Metabolites identified in feces of room-air LDLR knockout mice on a high-fat diet

Fecal pellets were collected from LDL receptor knockout mice, a standard mouse model of high blood cholesterol and atherosclerosis, fed a high-fat diet. These animals are the room-air controls in a study of intermittent hypoxia, the pattern of repeated oxygen drops seen in obstructive sleep apnea. Pellets were extracted in water and methanol and analysed by untargeted LC-MS/MS, and compounds were named by matching fragment spectra to libraries.

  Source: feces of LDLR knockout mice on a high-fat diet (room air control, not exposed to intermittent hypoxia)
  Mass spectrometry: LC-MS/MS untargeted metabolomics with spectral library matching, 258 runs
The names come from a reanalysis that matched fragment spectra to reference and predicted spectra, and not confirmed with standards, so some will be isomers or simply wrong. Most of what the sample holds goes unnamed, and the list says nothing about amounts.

Lumichrome: identified in 246 of 258 runs; 12-Ketolithocholic acid: identified in 242 of 258 runs; Citrulline: identified in 234 of 258 runs; Valylproline: identified in 228 of 258 runs; Cholic acid: identified in 226 of 258 runs; Glutamic acid: identified in 224 of 258 runs; Glycyl-phenylalanine: identified in 201 of 258 runs; Methionine: identified in 195 of 258 runs; Tyrosyl-proline: identified in 168 of 258 runs; Tyrosine: identified in 154 of 258 runs; Indolelactic acid: identified in 122 of 258 runs; Methionine sulfoxide: identified in 112 of 258 runs; Serylphenylalanine: identified in 100 of 258 runs; Glycerophosphocholine: identified in 99 of 258 runs; Lithocholic acid: identified in 98 of 258 runs; Pantothenic acid: identified in 87 of 258 runs; Urocanic acid: identified in 83 of 258 runs; Val-Trp: identified in 67 of 258 runs; Gly-Tyr: identified in 65 of 258 runs; Valylphenylalanine: identified in 64 of 258 runs; Spermidine: identified in 61 of 258 runs; Thr-Phe: identified in 61 of 258 runs; Enterodiol: identified in 56 of 258 runs; Enterolactone: identified in 50 of 258 runs; Aspartic acid: identified in 44 of 258 runs; Dihydroresveratrol: identified in 41 of 258 runs; Arginine: identified in 28 of 258 runs; Alanine conjugated chenodeoxycholic acid: identified in 23 of 258 runs; N-Acetylphenylalanine: identified in 23 of 258 runs.
Phenylalanylvaline: identified in 21 of 258 runs; Equol: identified in 19 of 258 runs; O-Desmethylangolensin: identified in 18 of 258 runs.

Bile acids are prominent, including cholic acid and the bacterially produced secondary bile acids lithocholic and 12-ketolithocholic acid. Several compounds are gut-microbial products of dietary plant lignans, isoflavones and stilbenes, such as enterodiol, enterolactone, equol, O-desmethylangolensin and dihydroresveratrol, alongside many short dipeptides. Names come from spectral library matches, so isomers cannot be told apart and some plant-derived names may be misassigned.